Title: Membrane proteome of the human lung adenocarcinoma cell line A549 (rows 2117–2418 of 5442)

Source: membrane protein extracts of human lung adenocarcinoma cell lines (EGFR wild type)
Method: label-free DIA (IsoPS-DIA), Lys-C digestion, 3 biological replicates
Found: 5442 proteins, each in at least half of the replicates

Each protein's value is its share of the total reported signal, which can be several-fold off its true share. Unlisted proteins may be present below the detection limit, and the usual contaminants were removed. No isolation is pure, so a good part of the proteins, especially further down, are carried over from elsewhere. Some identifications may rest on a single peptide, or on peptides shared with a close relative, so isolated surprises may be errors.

2117. PUS1 Pseudouridylate synthase 1 homolog [Q9Y606] | 35 ppm
2118. GET3 ATPase GET3 [O43681] | 35 ppm
2119. EXOC7 Exocyst complex component 7 [Q9UPT5] | 35 ppm
2120. ANXA7 Annexin A7 [P20073] | 35 ppm
2121. HDDC2 5'-deoxynucleotidase HDDC2 [Q7Z4H3] | 35 ppm
2122. RUVBL2 RuvB-like 2 [Q9Y230] | 35 ppm
2123. SLC29A3 Equilibrative nucleoside transporter 3 [Q9BZD2] | 35 ppm
2124. TDRD9 ATP-dependent RNA helicase TDRD9 [Q8NDG6] | 35 ppm
2125. QSOX1 Sulfhydryl oxidase 1 [O00391] | 35 ppm
2126. NFXL1 NF-X1-type zinc finger protein NFXL1 [Q6ZNB6] | 35 ppm
2127. CRKL Crk-like protein [P46109] | 35 ppm
2128. SNRPA U1 small nuclear ribonucleoprotein A [P09012] | 35 ppm
2129. MBOAT1 Membrane-bound glycerophospholipid O-acyltransferase 1 [Q6ZNC8] | 35 ppm
2130. IL7R Interleukin-7 receptor subunit alpha [P16871] | 35 ppm
2131. RGS19 Regulator of G-protein signaling 19 [P49795] | 35 ppm
2132. BANF1 Barrier-to-autointegration factor [O75531] | 35 ppm
2133. DNAJB6 DnaJ homolog subfamily B member 6 [O75190] | 35 ppm
2134. PUF60 Poly(U)-binding-splicing factor PUF60 [Q9UHX1] | 35 ppm
2135. SMIM26 Small integral membrane protein 26 [A0A096LP01] | 35 ppm
2136. MRRF Ribosome-recycling factor, mitochondrial [Q96E11] | 35 ppm
2137. SLC7A2 Cationic amino acid transporter 2 [P52569] | 35 ppm
2138. MCM4 DNA replication licensing factor MCM4 [P33991] | 35 ppm
2139. TMEM104 Transmembrane protein 104 [Q8NE00] | 35 ppm
2140. PDS5B Sister chromatid cohesion protein PDS5 homolog B [Q9NTI5] | 35 ppm
2141. NLRX1 NLR family member X1 [Q86UT6] | 35 ppm
2142. USP10 Ubiquitin carboxyl-terminal hydrolase 10 [Q14694] | 35 ppm
2143. RPS6KA3 Ribosomal protein S6 kinase alpha-3 [P51812] | 35 ppm
2144. SKIC8 Superkiller complex protein 8 [Q9GZS3] | 35 ppm
2145. DOCK9 Dedicator of cytokinesis protein 9 [Q9BZ29] | 35 ppm
2146. SLC25A38 Mitochondrial glycine transporter [Q96DW6] | 35 ppm
2147. SLC22A23 Solute carrier family 22 member 23 [A1A5C7] | 35 ppm
2148. ITM2B Integral membrane protein 2B [Q9Y287] | 35 ppm
2149. RAB3GAP2 Rab3 GTPase-activating protein non-catalytic subunit [Q9H2M9] | 34 ppm
2150. AREL1 Apoptosis-resistant E3 ubiquitin protein ligase 1 [O15033] | 34 ppm
2151. STX17 Syntaxin-17 [P56962] | 34 ppm
2152. NUP107 Nuclear pore complex protein Nup107 [P57740] | 34 ppm
2153. BCL2L1 Bcl-2-like protein 1 [Q07817] | 34 ppm
2154. SLC25A44 Solute carrier family 25 member 44 [Q96H78] | 34 ppm
2155. GNA12 Guanine nucleotide-binding protein subunit alpha-12 [Q03113] | 34 ppm
2156. GDPD1 Lysophospholipase D GDPD1 [Q8N9F7] | 34 ppm
2157. TMLHE Trimethyllysine dioxygenase, mitochondrial [Q9NVH6] | 34 ppm
2158. PSMD3 26S proteasome non-ATPase regulatory subunit 3 [O43242] | 34 ppm
2159. MICU1 Calcium uptake protein 1, mitochondrial [Q9BPX6] | 34 ppm
2160. TAMM41 Phosphatidate cytidylyltransferase, mitochondrial [Q96BW9] | 34 ppm
2161. GLT8D1 Glycosyltransferase 8 domain-containing protein 1 [Q68CQ7] | 34 ppm
2162. HRAS GTPase HRas [P01112] | 34 ppm
2163. AIMP2 Aminoacyl tRNA synthase complex-interacting multifunctional protein 2 [Q13155] | 34 ppm
2164. ADH5 Alcohol dehydrogenase class-3 [P11766] | 34 ppm
2165. UTRN Utrophin [P46939] | 34 ppm
2166. GAR1 H/ACA ribonucleoprotein complex subunit 1 [Q9NY12] | 34 ppm
2167. SEC24C Protein transport protein Sec24C [P53992] | 34 ppm
2168. MYO10 Unconventional myosin-X [Q9HD67] | 34 ppm
2169. PPP1CA Serine/threonine-protein phosphatase PP1-alpha catalytic subunit [P62136] | 34 ppm
2170. ANGPTL2 Angiopoietin-related protein 2 [Q9UKU9] | 34 ppm
2171. OXSR1 Serine/threonine-protein kinase OSR1 [O95747] | 34 ppm
2172. PES1 Pescadillo homolog [O00541] | 34 ppm
2173. VPS29 Vacuolar protein sorting-associated protein 29 [Q9UBQ0] | 34 ppm
2174. SMC1A Structural maintenance of chromosomes protein 1A [Q14683] | 34 ppm
2175. STAT3 Signal transducer and activator of transcription 3 [P40763] | 34 ppm
2176. GRHPR Glyoxylate reductase/hydroxypyruvate reductase [Q9UBQ7] | 34 ppm
2177. SPRYD4 SPRY domain-containing protein 4 [Q8WW59] | 34 ppm
2178. RRP1B Ribosomal RNA processing protein 1 homolog B [Q14684] | 34 ppm
2179. BLTP2 Bridge-like lipid transfer protein family member 2 [Q14667] | 34 ppm
2180. MRPS16 Small ribosomal subunit protein bS16m [Q9Y3D3] | 34 ppm
2181. MRPL58 Large ribosomal subunit protein mL62 [Q14197] | 34 ppm
2182. OXSM 3-oxoacyl-[acyl-carrier-protein] synthase, mitochondrial [Q9NWU1] | 34 ppm
2183. EEF1A2 Elongation factor 1-alpha 2 [Q05639] | 34 ppm
2184. CA9 Carbonic anhydrase 9 [Q16790] | 34 ppm
2185. LACTB2 Endoribonuclease LACTB2 [Q53H82] | 33 ppm
2186. RBM43 RNA-binding protein 43 [Q6ZSC3] | 33 ppm
2187. PSMD1 26S proteasome non-ATPase regulatory subunit 1 [Q99460] | 33 ppm
2188. PCCB Propionyl-CoA carboxylase beta chain, mitochondrial [P05166] | 33 ppm
2189. CERS1 Ceramide synthase 1 [P27544] | 33 ppm
2190. YBX1 Y-box-binding protein 1 [P67809] | 33 ppm
2191. CHST14 Carbohydrate sulfotransferase 14 [Q8NCH0] | 33 ppm
2192. ALDH1L2 Mitochondrial 10-formyltetrahydrofolate dehydrogenase [Q3SY69] | 33 ppm
2193. EXOSC10 Exosome complex component 10 [Q01780] | 33 ppm
2194. NPLOC4 Nuclear protein localization protein 4 homolog [Q8TAT6] | 33 ppm
2195. CNTNAP3 Contactin-associated protein-like 3 [Q9BZ76] | 33 ppm
2196. CCDC171 Coiled-coil domain-containing protein 171 [Q6TFL3] | 33 ppm
2197. TMEM126B Complex I assembly factor TMEM126B, mitochondrial [Q8IUX1] | 33 ppm
2198. NOC3L Nucleolar complex protein 3 homolog [Q8WTT2] | 33 ppm
2199. ATP5PF ATP synthase peripheral stalk subunit F6, mitochondrial [P18859] | 33 ppm
2200. SLC37A3 Sugar phosphate exchanger 3 [Q8NCC5] | 33 ppm
2201. CCAR1 Cell division cycle and apoptosis regulator protein 1 [Q8IX12] | 33 ppm
2202. SLC26A11 Sodium-independent sulfate anion transporter [Q86WA9] | 33 ppm
2203. NOC4L Nucleolar complex protein 4 homolog [Q9BVI4] | 33 ppm
2204. PRDX6 Peroxiredoxin-6 [P30041] | 33 ppm
2205. PCNA Proliferating cell nuclear antigen [P12004] | 33 ppm
2206. SYNE1 Nesprin-1 [Q8NF91] | 33 ppm
2207. VARS1 Valine--tRNA ligase [P26640] | 33 ppm
2208. TXNDC17 Thioredoxin domain-containing protein 17 [Q9BRA2] | 33 ppm
2209. VMA12 Vacuolar ATPase assembly protein VMA12 [Q8N511] | 33 ppm
2210. LTA4H Leukotriene A-4 hydrolase [P09960] | 33 ppm
2211. TMEM237 Transmembrane protein 237 [Q96Q45] | 33 ppm
2212. CUL1 Cullin-1 [Q13616] | 33 ppm
2213. CSNK1G3 Casein kinase I isoform gamma-3 [Q9Y6M4] | 33 ppm
2214. CALCOCO2 Calcium-binding and coiled-coil domain-containing protein 2 [Q13137] | 33 ppm
2215. PSMD7 26S proteasome non-ATPase regulatory subunit 7 [P51665] | 33 ppm
2216. BTN2A1 Butyrophilin subfamily 2 member A1 [Q7KYR7] | 33 ppm
2217. SUSD2 Sushi domain-containing protein 2 [Q9UGT4] | 33 ppm
2218. GORASP1 Golgi reassembly-stacking protein 1 [Q9BQQ3] | 33 ppm
2219. STARD3 StAR-related lipid transfer protein 3 [Q14849] | 32 ppm
2220. UBE3C Ubiquitin-protein ligase E3C [Q15386] | 32 ppm
2221. GUSB Beta-glucuronidase [P08236] | 32 ppm
2222. PTPMT1 Phosphatidylglycerophosphatase and protein-tyrosine phosphatase 1 [Q8WUK0] | 32 ppm
2223. CAPN1 Calpain-1 catalytic subunit [P07384] | 32 ppm
2224. USP5 Ubiquitin carboxyl-terminal hydrolase 5 [P45974] | 32 ppm
2225. ZFYVE27 Protrudin [Q5T4F4] | 32 ppm
2226. EIF2S3 Eukaryotic translation initiation factor 2 subunit 3 [P41091] | 32 ppm
2227. GCLC Glutamate--cysteine ligase catalytic subunit [P48506] | 32 ppm
2228. CELF1 CUGBP Elav-like family member 1 [Q92879] | 32 ppm
2229. FLVCR2 Choline/ethanolamine transporter FLVCR2 [Q9UPI3] | 32 ppm
2230. FUCA2 Plasma alpha-L-fucosidase [Q9BTY2] | 32 ppm
2231. GGT7 Glutathione hydrolase 7 [Q9UJ14] | 32 ppm
2232. NF1 Neurofibromin [P21359] | 32 ppm
2233. RINT1 RAD50-interacting protein 1 [Q6NUQ1] | 32 ppm
2234. DDX52 Probable ATP-dependent RNA helicase DDX52 [Q9Y2R4] | 32 ppm
2235. RTRAF RNA transcription, translation and transport factor protein [Q9Y224] | 32 ppm
2236. DDX50 ATP-dependent RNA helicase DDX50 [Q9BQ39] | 32 ppm
2237. PSMD13 26S proteasome non-ATPase regulatory subunit 13 [Q9UNM6] | 32 ppm
2238. RBM28 RNA-binding protein 28 [Q9NW13] | 32 ppm
2239. CLCN6 H(+)/Cl(-) exchange transporter 6 [P51797] | 32 ppm
2240. RBM12 RNA-binding protein 12 [Q9NTZ6] | 32 ppm
2241. MYH11 Myosin-11 [P35749] | 32 ppm
2242. HDAC1 Histone deacetylase 1 [Q13547] | 32 ppm
2243. MGAT4B Alpha-1,3-mannosyl-glycoprotein 4-beta-N-acetylglucosaminyltransferase B [Q9UQ53] | 32 ppm
2244. CASD1 N-acetylneuraminate (7)9-O-acetyltransferase [Q96PB1] | 32 ppm
2245. INPPL1 Phosphatidylinositol 3,4,5-trisphosphate 5-phosphatase 2 [O15357] | 32 ppm
2246. MTPAP Poly(A) RNA polymerase, mitochondrial [Q9NVV4] | 32 ppm
2247. FMNL2 Formin-like protein 2 [Q96PY5] | 32 ppm
2248. SLC39A9 Zinc transporter ZIP9 [Q9NUM3] | 32 ppm
2249. ATP6V1A V-type proton ATPase catalytic subunit A [P38606] | 32 ppm
2250. TMOD3 Tropomodulin-3 [Q9NYL9] | 32 ppm
2251. NDUFAF7 Protein arginine methyltransferase NDUFAF7, mitochondrial [Q7L592] | 32 ppm
2252. UNC45A Protein unc-45 homolog A [Q9H3U1] | 32 ppm
2253. CHCHD1 Small ribosomal subunit protein mS37 [Q96BP2] | 32 ppm
2254. HMGB1 High mobility group protein B1 [P09429] | 32 ppm
2255. OSMR Oncostatin-M-specific receptor subunit beta [Q99650] | 32 ppm
2256. MAPRE1 Microtubule-associated protein RP/EB family member 1 [Q15691] | 32 ppm
2257. NIPSNAP3A Protein NipSnap homolog 3A [Q9UFN0] | 32 ppm
2258. AK4 Adenylate kinase 4, mitochondrial [P27144] | 31 ppm
2259. ALYREF THO complex subunit 4 [Q86V81] | 31 ppm
2260. NIPAL2 NIPA-like protein 2 [Q9H841] | 31 ppm
2261. L2HGDH L-2-hydroxyglutarate dehydrogenase, mitochondrial [Q9H9P8] | 31 ppm
2262. GNAZ Guanine nucleotide-binding protein G(z) subunit alpha [P19086] | 31 ppm
2263. QKI KH domain-containing RNA-binding protein QKI [Q96PU8] | 31 ppm
2264. TARS1 Threonine--tRNA ligase 1, cytoplasmic [P26639] | 31 ppm
2265. SYNPO2L Synaptopodin 2-like protein [Q9H987] | 31 ppm
2266. ANKFY1 Rabankyrin-5 [Q9P2R3] | 31 ppm
2267. SF3A1 Splicing factor 3A subunit 1 [Q15459] | 31 ppm
2268. DNAJC6 Auxilin [O75061] | 31 ppm
2269. GSN Gelsolin [P06396] | 31 ppm
2270. FLNC Filamin-C [Q14315] | 31 ppm
2271. GUCY1B2 Guanylate cyclase soluble subunit beta-2 [O75343] | 31 ppm
2272. GNG2 Guanine nucleotide-binding protein G(I)/G(S)/G(O) subunit gamma-2 [P59768] | 31 ppm
2273. FRS2 Fibroblast growth factor receptor substrate 2 [Q8WU20] | 31 ppm
2274. PTGES2 Prostaglandin E synthase 2 [Q9H7Z7] | 31 ppm
2275. PIPSL Putative PIP5K1A and PSMD4-like protein [A2A3N6] | 31 ppm
2276. ACVR1B Activin receptor type-1B [P36896] | 31 ppm
2277. PLD2 Phospholipase D2 [O14939] | 31 ppm
2278. MRPL32 Large ribosomal subunit protein bL32m [Q9BYC8] | 31 ppm
2279. SEPTIN11 Septin-11 [Q9NVA2] | 31 ppm
2280. SLC6A9 Sodium- and chloride-dependent glycine transporter 1 [P48067] | 31 ppm
2281. NDUFAF1 Complex I intermediate-associated protein 30, mitochondrial [Q9Y375] | 31 ppm
2282. ABCA12 Glucosylceramide transporter ABCA12 [Q86UK0] | 31 ppm
2283. SCYL1 N-terminal kinase-like protein [Q96KG9] | 31 ppm
2284. SON Protein SON [P18583] | 31 ppm
2285. SLC16A2 Monocarboxylate transporter 8 [P36021] | 31 ppm
2286. LPAR1 Lysophosphatidic acid receptor 1 [Q92633] | 31 ppm
2287. SOD1 Superoxide dismutase [Cu-Zn] [P00441] | 31 ppm
2288. SEPTIN5 Septin-5 [Q99719] | 31 ppm
2289. TACC1 Transforming acidic coiled-coil-containing protein 1 [O75410] | 31 ppm
2290. LRP11 Low-density lipoprotein receptor-related protein 11 [Q86VZ4] | 31 ppm
2291. PRCP Lysosomal Pro-X carboxypeptidase [P42785] | 31 ppm
2292. PEA15 Astrocytic phosphoprotein PEA-15 [Q15121] | 31 ppm
2293. MARCKSL1 MARCKS-related protein [P49006] | 31 ppm
2294. EIF5 Eukaryotic translation initiation factor 5 [P55010] | 31 ppm
2295. CCDC93 Coiled-coil domain-containing protein 93 [Q567U6] | 31 ppm
2296. ACTR1A Alpha-centractin [P61163] | 31 ppm
2297. FSCN1 Fascin [Q16658] | 31 ppm
2298. APOO MICOS complex subunit MIC26 [Q9BUR5] | 31 ppm
2299. BOK Bcl-2-related ovarian killer protein [Q9UMX3] | 31 ppm
2300. IMPDH2 Inosine-5'-monophosphate dehydrogenase 2 [P12268] | 31 ppm
2301. AKAP1 A-kinase anchor protein 1, mitochondrial [Q92667] | 31 ppm
2302. ALDH6A1 Methylmalonate-semialdehyde/malonate-semialdehyde dehydrogenase [acylating], mitochondrial [Q02252] | 31 ppm
2303. PDS5A Sister chromatid cohesion protein PDS5 homolog A [Q29RF7] | 31 ppm
2304. MPV17L Mpv17-like protein [Q2QL34] | 31 ppm
2305. NUDT21 Cleavage and polyadenylation specificity factor subunit 5 [O43809] | 31 ppm
2306. PPP1R12A Protein phosphatase 1 regulatory subunit 12A [O14974] | 30 ppm
2307. MYO1D Unconventional myosin-Id [O94832] | 30 ppm
2308. MTFMT Methionyl-tRNA formyltransferase, mitochondrial [Q96DP5] | 30 ppm
2309. MRPS31 Small ribosomal subunit protein mS31 [Q92665] | 30 ppm
2310. UQCC5 Ubiquinol-cytochrome c reductase complex assembly factor 5 [Q8WVI0] | 30 ppm
2311. CENPV Centromere protein V [Q7Z7K6] | 30 ppm
2312. FXR1 RNA-binding protein FXR1 [P51114] | 30 ppm
2313. CRIP1 Cysteine-rich protein 1 [P50238] | 30 ppm
2314. PEX10 Peroxisome biogenesis factor 10 [O60683] | 30 ppm
2315. TRNT1 CCA tRNA nucleotidyltransferase 1, mitochondrial [Q96Q11] | 30 ppm
2316. HIP1 Huntingtin-interacting protein 1 [O00291] | 30 ppm
2317. NIF3L1 NIF3-like protein 1 [Q9GZT8] | 30 ppm
2318. RANBP1 Ran-specific GTPase-activating protein [P43487] | 30 ppm
2319. UFL1 E3 UFM1-protein ligase 1 [O94874] | 30 ppm
2320. KLHL8 Kelch-like protein 8 [Q9P2G9] | 30 ppm
2321. RPUSD3 Mitochondrial mRNA pseudouridine synthase RPUSD3 [Q6P087] | 30 ppm
2322. ABHD13 Protein ABHD13 [Q7L211] | 30 ppm
2323. ARF5 ADP-ribosylation factor 5 [P84085] | 30 ppm
2324. ATP1A3 Sodium/potassium-transporting ATPase subunit alpha-3 [P13637] | 30 ppm
2325. TBC1D15 TBC1 domain family member 15 [Q8TC07] | 30 ppm
2326. NIPSNAP1 Protein NipSnap homolog 1 [Q9BPW8] | 30 ppm
2327. PCK2 Phosphoenolpyruvate carboxykinase [GTP], mitochondrial [Q16822] | 30 ppm
2328. MAP1LC3B2/MAP1LC3B Microtubule-associated protein 1 light chain 3 beta 2 [A6NCE7] | 30 ppm
2329. GULP1 PTB domain-containing engulfment adapter protein 1 [Q9UBP9] | 30 ppm
2330. CNEP1R1 Nuclear envelope phosphatase-regulatory subunit 1 [Q8N9A8] | 30 ppm
2331. SLC35C1 GDP-fucose transporter 1 [Q96A29] | 30 ppm
2332. NCOA4 Nuclear receptor coactivator 4 [Q13772] | 30 ppm
2333. CBX4 E3 SUMO-protein ligase CBX4 [O00257] | 30 ppm
2334. EIF3C Eukaryotic translation initiation factor 3 subunit C [Q99613] | 30 ppm
2335. PARP4 Protein mono-ADP-ribosyltransferase PARP4 [Q9UKK3] | 30 ppm
2336. SLC5A10 Sodium/mannose cotransporter SLC5A10 [A0PJK1] | 30 ppm
2337. TMED3 Transmembrane emp24 domain-containing protein 3 [Q9Y3Q3] | 30 ppm
2338. PDCD6 Programmed cell death protein 6 [O75340] | 30 ppm
2339. CRELD1 Protein disulfide isomerase CRELD1 [Q96HD1] | 30 ppm
2340. ABCD4 Lysosomal cobalamin transporter ABCD4 [O14678] | 30 ppm
2341. SARM1 NAD(+) hydrolase SARM1 [Q6SZW1] | 30 ppm
2342. LMBRD2 G-protein coupled receptor-associated protein LMBRD2 [Q68DH5] | 30 ppm
2343. CADM1 Cell adhesion molecule 1 [Q9BY67] | 30 ppm
2344. EPS8 Epidermal growth factor receptor kinase substrate 8 [Q12929] | 30 ppm
2345. MUC13 Mucin-13 [Q9H3R2] | 30 ppm
2346. FMNL3 Formin-like protein 3 [Q8IVF7] | 30 ppm
2347. MAK16 Protein MAK16 homolog [Q9BXY0] | 30 ppm
2348. RBM27 RNA-binding protein 27 [Q9P2N5] | 30 ppm
2349. VPS35L VPS35 endosomal protein-sorting factor-like [Q7Z3J2] | 30 ppm
2350. PFN2 Profilin-2 [P35080] | 30 ppm
2351. PRNP Major prion protein [P04156] | 30 ppm
2352. ACAD10 Acyl-CoA dehydrogenase family member 10 [Q6JQN1] | 30 ppm
2353. LUC7L2 Putative RNA-binding protein Luc7-like 2 [Q9Y383] | 30 ppm
2354. MYL12B/MYL12A/MYL9 Myosin regulatory light chain 12B [O14950] | 30 ppm
2355. BRIX1 Ribosome biogenesis protein BRX1 homolog [Q8TDN6] | 29 ppm
2356. TTC17 Tetratricopeptide repeat protein 17 [Q96AE7] | 29 ppm
2357. MFAP3L/MFAP3 Microfibrillar-associated protein 3-like [O75121] | 29 ppm
2358. CAPN2 Calpain-2 catalytic subunit [P17655] | 29 ppm
2359. MFSD11 UNC93-like protein MFSD11 [O43934] | 29 ppm
2360. CYBC1 Cytochrome b-245 chaperone 1 [Q9BQA9] | 29 ppm
2361. SMPD4 Sphingomyelin phosphodiesterase 4 [Q9NXE4] | 29 ppm
2362. NDUFS5 NADH dehydrogenase [ubiquinone] iron-sulfur protein 5 [O43920] | 29 ppm
2363. RAD23B UV excision repair protein RAD23 homolog B [P54727] | 29 ppm
2364. CSDE1 Cold shock domain-containing protein E1 [O75534] | 29 ppm
2365. ANXA3 Annexin A3 [P12429] | 29 ppm
2366. ANKRD28 Serine/threonine-protein phosphatase 6 regulatory ankyrin repeat subunit A [O15084] | 29 ppm
2367. SH3BP4 SH3 domain-binding protein 4 [Q9P0V3] | 29 ppm
2368. ITGA11 Integrin alpha-11 [Q9UKX5] | 29 ppm
2369. PPP2R5A Serine/threonine-protein phosphatase 2A 56 kDa regulatory subunit alpha isoform [Q15172] | 29 ppm
2370. LRRC8E Volume-regulated anion channel subunit LRRC8E [Q6NSJ5] | 29 ppm
2371. UBE2G2 Ubiquitin-conjugating enzyme E2 G2 [P60604] | 29 ppm
2372. PRKCB Protein kinase C beta type [P05771] | 29 ppm
2373. STX2 Syntaxin-2 [P32856] | 29 ppm
2374. ATG16L1 Autophagy-related protein 16-1 [Q676U5] | 29 ppm
2375. RELL1 RELT-like protein 1 [Q8IUW5] | 29 ppm
2376. PARK7 Parkinson disease protein 7 [Q99497] | 29 ppm
2377. PGAM5 Serine/threonine-protein phosphatase PGAM5, mitochondrial [Q96HS1] | 29 ppm
2378. CHCHD6 MICOS complex subunit MIC25 [Q9BRQ6] | 29 ppm
2379. NHERF2 Na(+)/H(+) exchange regulatory cofactor NHE-RF2 [Q15599] | 29 ppm
2380. IPO7 Importin-7 [O95373] | 29 ppm
2381. FKTN Ribitol-5-phosphate transferase FKTN [O75072] | 29 ppm
2382. SLC19A3 Thiamine transporter 2 [Q9BZV2] | 29 ppm
2383. ST3GAL2 CMP-N-acetylneuraminate-beta-galactosamide-alpha-2,3-sialyltransferase 2 [Q16842] | 29 ppm
2384. TMEM94 Transmembrane protein 94 [Q12767] | 29 ppm
2385. P4HA1 Prolyl 4-hydroxylase subunit alpha-1 [P13674] | 29 ppm
2386. TLR2 Toll-like receptor 2 [O60603] | 29 ppm, seen in 2 of 3
2387. TMEM69 Transmembrane protein 69 [Q5SWH9] | 29 ppm
2388. IGFBP7 Insulin-like growth factor-binding protein 7 [Q16270] | 29 ppm
2389. CLPB Mitochondrial disaggregase [Q9H078] | 29 ppm
2390. GLB1L2 Beta-galactosidase-1-like protein 2 [Q8IW92] | 29 ppm
2391. NDUFV2 NADH dehydrogenase [ubiquinone] flavoprotein 2, mitochondrial [P19404] | 29 ppm
2392. EXOC6 Exocyst complex component 6 [Q8TAG9] | 29 ppm
2393. RAB30 Ras-related protein Rab-30 [Q15771] | 29 ppm
2394. DIABLO Diablo IAP-binding mitochondrial protein [Q9NR28] | 29 ppm
2395. BCAT2 Branched-chain-amino-acid aminotransferase, mitochondrial [O15382] | 29 ppm
2396. IMMP1L Mitochondrial inner membrane protease subunit 1 [Q96LU5] | 29 ppm
2397. SNAPIN SNARE-associated protein Snapin [O95295] | 29 ppm
2398. HACL1 2-hydroxyacyl-CoA lyase 1 [Q9UJ83] | 29 ppm
2399. DNAJC3 DnaJ homolog subfamily C member 3 [Q13217] | 29 ppm
2400. ADNP Activity-dependent neuroprotector homeobox protein [Q9H2P0] | 29 ppm
2401. RRP7A Ribosomal RNA-processing protein 7 homolog A [Q9Y3A4] | 29 ppm
2402. JKAMP JNK1/MAPK8-associated membrane protein [Q9P055] | 29 ppm
2403. RNF5 E3 ubiquitin-protein ligase RNF5 [Q99942] | 29 ppm
2404. PLXNB1 Plexin-B1 [O43157] | 29 ppm
2405. SURF6 Surfeit locus protein 6 [O75683] | 29 ppm
2406. NEDD4 E3 ubiquitin-protein ligase NEDD4 [P46934] | 28 ppm
2407. PSMD6 26S proteasome non-ATPase regulatory subunit 6 [Q15008] | 28 ppm
2408. MRPS18A Large ribosomal subunit protein mL66 [Q9NVS2] | 28 ppm
2409. PAK4 Serine/threonine-protein kinase PAK 4 [O96013] | 28 ppm
2410. TNFAIP2 Tumor necrosis factor alpha-induced protein 2 [Q03169] | 28 ppm
2411. LGMN Legumain [Q99538] | 28 ppm
2412. SRSF5 Serine/arginine-rich splicing factor 5 [Q13243] | 28 ppm
2413. CDS2 Phosphatidate cytidylyltransferase 2 [O95674] | 28 ppm
2414. ARL2 ADP-ribosylation factor-like protein 2 [P36404] | 28 ppm
2415. PPAN Suppressor of SWI4 1 homolog [Q9NQ55] | 28 ppm
2416. CLSTN1 Calsyntenin-1 [O94985] | 28 ppm
2417. ZDHHC20 Palmitoyltransferase ZDHHC20 [Q5W0Z9] | 28 ppm
2418. HPRT1 Hypoxanthine-guanine phosphoribosyltransferase [P00492] | 28 ppm